TEX33 (Testis expressed 33), Sus scrofa [A0A286ZUD4]

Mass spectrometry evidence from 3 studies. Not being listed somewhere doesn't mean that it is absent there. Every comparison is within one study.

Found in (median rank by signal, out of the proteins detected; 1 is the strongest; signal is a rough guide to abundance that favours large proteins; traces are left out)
• jejunum; #900 of 3500 (1 study)
• sperm; #820 of 1700 (1 study)
• sperm; #980 of 1800 (1 study)